Title: Equus caballus ACOX3 Acyl-coenzyme A oxidase [A0A3Q2H4P8]

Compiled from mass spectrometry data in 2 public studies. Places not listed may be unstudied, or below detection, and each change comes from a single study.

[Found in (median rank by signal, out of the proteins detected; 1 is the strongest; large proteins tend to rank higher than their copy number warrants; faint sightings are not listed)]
  left ventricle; #2000 of 3600 (2 studies, 1500 to 2500)
  right atrium; #1900 of 3000 (1 study)
  right ventricle; #2700 of 4600 (1 study)